# VIT_02s0025g01330, Rhamnogalacturonase A/B/Epimerase-like pectate lyase domain-containing protein in Vitis vinifera

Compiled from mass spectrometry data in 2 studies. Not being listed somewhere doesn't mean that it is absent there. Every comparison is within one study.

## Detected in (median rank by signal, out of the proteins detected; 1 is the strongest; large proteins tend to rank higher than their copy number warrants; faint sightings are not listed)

* berry mesocarp	rank 560 of 1400 (1 study)
* leaf petiole	rank 1000 of 3900 (1 study)
* leaf petiole (Vitis vinifera with Grapevine red blotch virus)	rank 1400 of 4000 (1 study)

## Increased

* veraison vs pre-veraison — berry mesocarp of Niagara Rosada grapevine — 2.2-fold (n=3)
* post-veraison vs pre-veraison — berry mesocarp of Niagara Rosada grapevine — 2.3-fold (n=3)